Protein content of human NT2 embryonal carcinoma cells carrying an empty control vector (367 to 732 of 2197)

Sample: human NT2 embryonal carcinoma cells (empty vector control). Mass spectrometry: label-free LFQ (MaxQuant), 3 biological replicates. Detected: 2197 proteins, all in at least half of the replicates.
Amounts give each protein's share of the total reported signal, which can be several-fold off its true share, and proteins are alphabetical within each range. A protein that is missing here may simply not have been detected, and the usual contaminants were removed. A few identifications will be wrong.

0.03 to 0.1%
• AK4, Adenylate kinase 4, mitochondrial
• ANXA6, Annexin A6
• ARF3/ARF1, ADP-ribosylation factor 3
• ATP2A2, Sarcoplasmic/endoplasmic reticulum calcium ATPase 2
• ATP5PD, ATP synthase peripheral stalk subunit d, mitochondrial
• CCDC124, Coiled-coil domain-containing protein 124
• CHMP4B, Charged multivesicular body protein 4b
• COX4I1, Cytochrome c oxidase subunit 4 isoform 1, mitochondrial
• COX5B, Cytochrome c oxidase subunit 5B, mitochondrial
• CRABP1, Cellular retinoic acid-binding protein 1
• CRKL, Crk-like protein
• CTNNA1, Catenin alpha-1
• CXADR, Coxsackievirus and adenovirus receptor
• DARS1, Aspartate--tRNA ligase, cytoplasmic
• DCTN2, Dynactin subunit 2
• DDX3X, ATP-dependent RNA helicase DDX3X
• DHX15, ATP-dependent RNA helicase DHX15
• DPYSL3, Dihydropyrimidinase-related protein 3
• EIF2S3/EIF2S3B, Eukaryotic translation initiation factor 2 subunit 3
• EIF3B, Eukaryotic translation initiation factor 3 subunit B
• EIF3I, Eukaryotic translation initiation factor 3 subunit I
• EIF3J, Eukaryotic translation initiation factor 3 subunit J
• EIF4A2, Eukaryotic initiation factor 4A-II
• EIF4B, Eukaryotic translation initiation factor 4B
• ELAVL1, ELAV-like protein 1
• EMG1, Ribosomal RNA small subunit methyltransferase NEP1
• ENO2, Gamma-enolase
• EPB41L2, Band 4.1-like protein 2
• FAM120A, Constitutive coactivator of PPAR-gamma-like protein 1
• FLNC, Filamin-C
• FUBP3, Far upstream element-binding protein 3
• GFPT1, Glutamine--fructose-6-phosphate aminotransferase [isomerizing] 1
• GMFB, Glia maturation factor beta
• H1-4, Histone H1.4
• HDAC2, Histone deacetylase 2
• HDGFL2, Hepatoma-derived growth factor-related protein 2
• HDLBP, Vigilin
• HMGB2, High mobility group protein B2
• HNRNPF, Heterogeneous nuclear ribonucleoprotein F
• HSBP1, Heat shock factor-binding protein 1
• IPO7, Importin-7
• KPNA2, Importin subunit alpha-1
• LAMC1, Laminin subunit gamma-1
• LMNB2, Lamin-B2
• LRPPRC, Leucine-rich PPR motif-containing protein, mitochondrial
• MAGOHB, Protein mago nashi homolog 2
• MTPN, Myotrophin
• MYH9, Myosin-9
• NHERF1, Na(+)/H(+) exchange regulatory cofactor NHE-RF1
• NUMA1, Nuclear mitotic apparatus protein 1
• NUTF2, Nuclear transport factor 2
• PDHA1, Pyruvate dehydrogenase E1 component subunit alpha, somatic form, mitochondrial
• PODXL, Podocalyxin
• PPP1R8, Nuclear inhibitor of protein phosphatase 1
• PSAT1, Phosphoserine aminotransferase
• PSMA5, Proteasome subunit alpha type-5
• PSMB6, Proteasome subunit beta type-6
• PSMC2, 26S proteasome regulatory subunit 7
• PSMC3, 26S proteasome regulatory subunit 6A
• PSMC6, 26S proteasome regulatory subunit 10B
• PSMD11, 26S proteasome non-ATPase regulatory subunit 11
• RAB1A, Ras-related protein Rab-1A
• RALY, RNA-binding protein Raly
• RCC2, Protein RCC2
• RPL22, Large ribosomal subunit protein eL22
• RPL23A, Large ribosomal subunit protein uL23
• RPL30, Large ribosomal subunit protein eL30
• RPL7, Large ribosomal subunit protein uL30
• RPN2, Dolichyl-diphosphooligosaccharide--protein glycosyltransferase subunit 2
• RPS11, Small ribosomal subunit protein uS17
• RPS4X, Small ribosomal subunit protein eS4, X isoform
• RUVBL1, RuvB-like 1
• SEC22B, Vesicle-trafficking protein SEC22b
• SEC61B, Protein transport protein Sec61 subunit beta
• SEPTIN9, Septin-9
• SKP1, S-phase kinase-associated protein 1
• SLC2A1, Solute carrier family 2, facilitated glucose transporter member 1
• SMARCC1, SWI/SNF complex subunit SMARCC1
• SRP9, Signal recognition particle 9 kDa protein
• SRSF5, Serine/arginine-rich splicing factor 5
• TALDO1, Transaldolase
• TFG, Protein TFG
• THRAP3, Thyroid hormone receptor-associated protein 3
• TIMM8A, Mitochondrial import inner membrane translocase subunit Tim8 A
• TLN1, Talin-1
• TPR, Nucleoprotein TPR
• TUBB6, Tubulin beta-6 chain
• TXNDC5, Thioredoxin domain-containing protein 5
• UBE2N/UBE2NL, Ubiquitin-conjugating enzyme E2 N
• UQCRH, Cytochrome b-c1 complex subunit 6, mitochondrial
• VAT1, Synaptic vesicle membrane protein VAT-1 homolog
• VCL, Vinculin
• WDR12, Ribosome biogenesis protein WDR12
• ZNF326, DBIRD complex subunit ZNF326

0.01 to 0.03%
• ACAA2, 3-ketoacyl-CoA thiolase, mitochondrial
• ACAT1, Acetyl-CoA acetyltransferase, mitochondrial
• ACTL6A, Actin-like protein 6A
• ADAR, Double-stranded RNA-specific adenosine deaminase
• ADD1, Alpha-adducin
• ADRM1, Proteasomal ubiquitin receptor ADRM1
• AKR1A1, Aldo-keto reductase family 1 member A1
• ALDH18A1, Delta-1-pyrroline-5-carboxylate synthase
• ALDH1B1, Aldehyde dehydrogenase X, mitochondrial
• ANP32B, Acidic leucine-rich nuclear phosphoprotein 32 family member B
• ANXA1, Annexin A1
• APEX1, DNA repair nuclease/redox regulator APEX1
• APRT, Adenine phosphoribosyltransferase
• ARCN1, Coatomer subunit delta
• ARID1A, AT-rich interactive domain-containing protein 1A
• ARID3B, AT-rich interactive domain-containing protein 3B
• ARL8B/ARL8A, ADP-ribosylation factor-like protein 8B
• ARPC4, Actin-related protein 2/3 complex subunit 4
• ATG3, Ubiquitin-like-conjugating enzyme ATG3
• ATP5ME, ATP synthase F(0) complex subunit e, mitochondrial
• ATP6V1A, V-type proton ATPase catalytic subunit A
• ATP6V1G1, V-type proton ATPase subunit G 1
• ATXN2L, Ataxin-2-like protein
• BCAS2, Pre-mRNA-splicing factor SPF27
• BCAT1, Branched-chain-amino-acid aminotransferase, cytosolic
• BCLAF1, Bcl-2-associated transcription factor 1
• BOLA2, BolA-like protein 2
• C12orf57, Protein C10
• CAD, Multifunctional protein CAD
• CAND1, Cullin-associated NEDD8-dissociated protein 1
• CAPN1, Calpain-1 catalytic subunit
• CAPZB, F-actin-capping protein subunit beta
• CBX5, Chromobox protein homolog 5
• CCAR2, Cell cycle and apoptosis regulator protein 2
• CCDC12, Coiled-coil domain-containing protein 12
• CCDC86, Coiled-coil domain-containing protein 86
• CCNB1, G2/mitotic-specific cyclin-B1
• CCT7, T-complex protein 1 subunit eta
• CDC5L, Cell division cycle 5-like protein
• CFDP1, Craniofacial development protein 1
• CHD4, Chromodomain-helicase-DNA-binding protein 4
• CKB, Creatine kinase B-type
• CLIC4, Chloride intracellular channel protein 4
• CLINT1, Clathrin interactor 1
• CMAS, N-acylneuraminate cytidylyltransferase
• CNDP2, Cytosolic non-specific dipeptidase
• COA4, Cytochrome c oxidase assembly factor 4 homolog, mitochondrial
• COPE, Coatomer subunit epsilon
• CORO1B, Coronin-1B
• CROCC, Rootletin
• CS, Citrate synthase, mitochondrial
• CSDE1, Cold shock domain-containing protein E1
• CSRP2, Cysteine and glycine-rich protein 2
• CTNND1, Catenin delta-1
• CTPS1, CTP synthase 1
• CTSD, Cathepsin D
• CUTA, Protein CutA
• CYB5B, Cytochrome b5 type B
• DAZAP1, DAZ-associated protein 1
• DCTPP1, dCTP pyrophosphatase 1
• DDX6, Probable ATP-dependent RNA helicase DDX6
• DFFA, DNA fragmentation factor subunit alpha
• DNAJA1, DnaJ homolog subfamily A member 1
• DNAJC8, DnaJ homolog subfamily C member 8
• DNM1L, Dynamin-1-like protein
• DPY30, Protein dpy-30 homolog
• DR1, Protein Dr1
• DUT, Deoxyuridine 5'-triphosphate nucleotidohydrolase, mitochondrial
• DYNC1I2, Cytoplasmic dynein 1 intermediate chain 2
• DYNLL1, Dynein light chain 1, cytoplasmic
• DYNLRB1/DYNLRB2, Dynein light chain roadblock-type 1
• ECI1, Enoyl-CoA delta isomerase 1, mitochondrial
• EDC4, Enhancer of mRNA-decapping protein 4
• EFHD1, EF-hand domain-containing protein D1
• EIF1/EIF1B, Eukaryotic translation initiation factor 1
• EIF3A, Eukaryotic translation initiation factor 3 subunit A
• EIF3C/EIF3CL, Eukaryotic translation initiation factor 3 subunit C
• EIF3H, Eukaryotic translation initiation factor 3 subunit H
• EIF3M, Eukaryotic translation initiation factor 3 subunit M
• EIF6, Eukaryotic translation initiation factor 6
• ELOB, Elongin-B
• ELOC, Elongin-C
• ENOPH1, Enolase-phosphatase E1
• EPRS1, Bifunctional glutamate/proline--tRNA ligase
• ERH, Enhancer of rudimentary homolog
• ERP44, Endoplasmic reticulum resident protein 44
• EXOSC3, Exosome complex component RRP40
• FARSA, Phenylalanine--tRNA ligase alpha subunit
• FBL, rRNA 2'-O-methyltransferase fibrillarin
• FDPS, Farnesyl pyrophosphate synthase
• FH, Fumarate hydratase, mitochondrial
• FIP1L1, Pre-mRNA 3'-end-processing factor FIP1
• FKBP2, Peptidyl-prolyl cis-trans isomerase FKBP2
• FKBP3, Peptidyl-prolyl cis-trans isomerase FKBP3
• FSCN1, Fascin
• G3BP1, Ras GTPase-activating protein-binding protein 1
• G3BP2, Ras GTPase-activating protein-binding protein 2
• GART, Trifunctional purine biosynthetic protein adenosine-3
• GATD3, Glutamine amidotransferase-like class 1 domain-containing protein 3, mitochondrial
• GLUD1/GLUD2, Glutamate dehydrogenase 1, mitochondrial
• GMPS, GMP synthase [glutamine-hydrolyzing]
• GNAI2/GNAI1, Guanine nucleotide-binding protein G(i) subunit alpha-2
• GRHPR, Glyoxylate reductase/hydroxypyruvate reductase
• GTF2I, General transcription factor II-I
• HK1, Hexokinase-1
• HMGB3, High mobility group protein B3
• HSD17B4, Peroxisomal multifunctional enzyme type 2
• HSP90AB4P, Putative heat shock protein HSP 90-beta 4
• HSPA1A/HSPA1B, Heat shock 70 kDa protein 1A
• HSPH1, Heat shock protein 105 kDa
• IDH2, Isocitrate dehydrogenase [NADP], mitochondrial
• IMMT, MICOS complex subunit MIC60
• IQGAP1, Ras GTPase-activating-like protein IQGAP1
• ITGB1, Integrin beta-1
• KARS1, Lysine--tRNA ligase
• KIF14, Kinesin-like protein KIF14
• KIF5B, Kinesin-1 heavy chain
• KTN1, Kinectin
• LAMB1, Laminin subunit beta-1
• LAMTOR5, Ragulator complex protein LAMTOR5
• LETM1, Mitochondrial proton/calcium exchanger protein
• LLPH, Protein LLP homolog
• LONP1, Lon protease homolog, mitochondrial
• LRPAP1, Alpha-2-macroglobulin receptor-associated protein
• LSM2, U6 snRNA-associated Sm-like protein LSm2
• LUC7L, Putative RNA-binding protein Luc7-like 1
• LUC7L2/FMC1, Putative RNA-binding protein Luc7-like 2
• MANF, Mesencephalic astrocyte-derived neurotrophic factor
• MAP1B, Microtubule-associated protein 1B
• MAPRE1, Microtubule-associated protein RP/EB family member 1
• MAT2A, S-adenosylmethionine synthase isoform type-2
• MCM2, DNA replication licensing factor MCM2
• MCM3, DNA replication licensing factor MCM3
• MCM4, DNA replication licensing factor MCM4
• MCM6, DNA replication licensing factor MCM6
• MCM7, DNA replication licensing factor MCM7
• MFAP1, Microfibrillar-associated protein 1
• MGST1, Microsomal glutathione S-transferase 1
• MPHOSPH10, U3 small nucleolar ribonucleoprotein protein MPP10
• MT1F, Metallothionein-1F
• MTHFD1, C-1-tetrahydrofolate synthase, cytoplasmic
• MTHFD2, Bifunctional methylenetetrahydrofolate dehydrogenase/cyclohydrolase, mitochondrial
• MYCBP, c-Myc-binding protein
• MYEF2, Myelin expression factor 2
• NAMPT, Nicotinamide phosphoribosyltransferase
• NIPSNAP1, Protein NipSnap homolog 1
• NOLC1, Nucleolar and coiled-body phosphoprotein 1
• NUDT5, ADP-sugar pyrophosphatase
• NUP62, Nuclear pore glycoprotein p62
• NUP93, Nuclear pore complex protein Nup93
• PABPC4, Polyadenylate-binding protein 4
• PAK1, Serine/threonine-protein kinase PAK 1
• PAK2, Serine/threonine-protein kinase PAK 2
• PAWR, PRKC apoptosis WT1 regulator protein
• PCMT1, Protein-L-isoaspartate(D-aspartate) O-methyltransferase
• PDCD6IP, Programmed cell death 6-interacting protein
• PDHB, Pyruvate dehydrogenase E1 component subunit beta, mitochondrial
• PDLIM1, PDZ and LIM domain protein 1
• PGM1, Phosphoglucomutase-1
• PIN4, Peptidyl-prolyl cis-trans isomerase NIMA-interacting 4
• PLEC, Plectin
• PLS3, Plastin-3
• PNN, Pinin
• POLR1G, DNA-directed RNA polymerase I subunit RPA34
• POU5F1, POU domain, class 5, transcription factor 1
• PPP1R12A, Protein phosphatase 1 regulatory subunit 12A
• PPP1R2/PPP1R2B, Protein phosphatase inhibitor 2
• PRKDC, DNA-dependent protein kinase catalytic subunit
• PRMT1, Protein arginine N-methyltransferase 1
• PRRC2C, Protein PRRC2C
• PSMA6, Proteasome subunit alpha type-6
• PSMA7, Proteasome subunit alpha type-7
• PSMB3, Proteasome subunit beta type-3
• PSMB4, Proteasome subunit beta type-4
• PSMC1, 26S proteasome regulatory subunit 4
• PSMC4, 26S proteasome regulatory subunit 6B
• PSMC5, 26S proteasome regulatory subunit 8
• PSMD1, 26S proteasome non-ATPase regulatory subunit 1
• PSMD13, 26S proteasome non-ATPase regulatory subunit 13
• PSMD3, 26S proteasome non-ATPase regulatory subunit 3
• PSMD4, 26S proteasome non-ATPase regulatory subunit 4
• PSME3IP1, PSME3-interacting protein
• PSPC1, Paraspeckle component 1
• PUM1, Pumilio homolog 1
• RAB11B/RAB11A, Ras-related protein Rab-11B
• RAB6A, Ras-related protein Rab-6A
• RAD23B, UV excision repair protein RAD23 homolog B
• RANBP3, Ran-binding protein 3
• RARS1, Arginine--tRNA ligase, cytoplasmic
• RAVER1, Ribonucleoprotein PTB-binding 1
• RBM17, Splicing factor 45
• RBPMS, RNA-binding protein with multiple splicing
• RDX, Radixin
• RPL10, Ribosomal protein L10
• RPL18, Large ribosomal subunit protein eL18
• RPL23, Large ribosomal subunit protein uL14
• RPL3, Large ribosomal subunit protein uL3
• RPL31, Large ribosomal subunit protein eL31
• RPL4, Large ribosomal subunit protein uL4
• RPS10, Small ribosomal subunit protein eS10
• RPS18, Small ribosomal subunit protein uS13
• RPS24, Small ribosomal subunit protein eS24
• RPS27, Small ribosomal subunit protein eS27
• RPS3A, Small ribosomal subunit protein eS1
• RPS6, Small ribosomal subunit protein eS6
• RPS9, Small ribosomal subunit protein uS4
• RRBP1, Ribosome-binding protein 1
• RTCB, RNA-splicing ligase RtcB homolog
• RTRAF, RNA transcription, translation and transport factor protein
• RUVBL2, RuvB-like 2
• S100A11, Protein S100-A11
• S100A13, Protein S100-A13
• SAFB2, Scaffold attachment factor B2
• SARS1, Serine--tRNA ligase, cytoplasmic
• SART3, Spliceosome associated factor 3, U4/U6 recycling protein
• SCRN1, Secernin-1
• SEPHS1, Selenide, water dikinase 1
• SEPTIN11, Septin-11
• SF3B3, Splicing factor 3B subunit 3
• SGTA, Small glutamine-rich tetratricopeptide repeat-containing protein alpha
• SH3BGRL, Adapter SH3BGRL
• SH3GL1, Endophilin-A2
• SLC25A3, Solute carrier family 25 member 3
• SMARCA4, SWI/SNF-related matrix-associated actin-dependent regulator of chromatin subfamily A member 4
• SMARCE1, SWI/SNF-related matrix-associated actin-dependent regulator of chromatin subfamily E member 1
• SMS, Spermine synthase
• SND1, Staphylococcal nuclease domain-containing protein 1
• SNRNP200, U5 small nuclear ribonucleoprotein 200 kDa helicase
• SNRPD2, Small nuclear ribonucleoprotein Sm D2
• SON, Protein SON
• SORD, Sorbitol dehydrogenase
• SRRM1, Serine/arginine repetitive matrix protein 1
• SRSF11, Serine/arginine-rich splicing factor 11
• SSBP1, Single-stranded DNA-binding protein, mitochondrial
• SUGT1, Protein SGT1 homolog
• SUMO1, Small ubiquitin-related modifier 1
• SUPT16H, FACT complex subunit SPT16
• SZRD1, SUZ RNA-binding domain-containing
• TACC3, Transforming acidic coiled-coil-containing protein 3
• TARDBP, TAR DNA-binding protein 43
• TCERG1, Transcription elongation regulator 1
• TCOF1, Treacle protein
• TIMM13, Mitochondrial import inner membrane translocase subunit Tim13
• TIMM44, Mitochondrial import inner membrane translocase subunit TIM44
• TIMM9, Mitochondrial import inner membrane translocase subunit Tim9
• TMEM109, Voltage-gated monoatomic cation channel TMEM109
• TMSB15A/TMSB15B, Thymosin beta-15A
• TNKS1BP1, 182 kDa tankyrase-1-binding protein
• TOP2A, DNA topoisomerase 2-alpha
• TRA2A, Transformer-2 protein homolog alpha
• TRA2B, Transformer-2 protein homolog beta
• TRAP1, Heat shock protein 75 kDa, mitochondrial
• TSN, Translin
• TUBA1A/TUBA3D/TUBA3C/…, Tubulin alpha-1A chain
• TUBA1C, Tubulin alpha-1C chain
• U2AF2, Splicing factor U2AF 65 kDa subunit
• UBA2, SUMO-activating enzyme subunit 2
• UBE2I, SUMO-conjugating enzyme UBC9
• UBFD1, Ubiquitin domain-containing protein UBFD1
• UBQLN4, Ubiquilin-4
• UBR4, E3 ubiquitin-protein ligase UBR4
• UGGT1, UDP-glucose:glycoprotein glucosyltransferase 1
• UQCRC2, Cytochrome b-c1 complex subunit 2, mitochondrial
• USP10, Ubiquitin carboxyl-terminal hydrolase 10
• USP5, Ubiquitin carboxyl-terminal hydrolase 5
• VDAC3, Non-selective voltage-gated ion channel VDAC3
• WBP11, WW domain-binding protein 11
• WDR1, WD repeat-containing protein 1
• XPO1, Exportin-1
• YTHDF2, YTH domain-containing family protein 2
• ZNF207, BUB3-interacting and GLEBS motif-containing protein ZNF207
• ZRANB2, Zinc finger Ran-binding domain-containing protein 2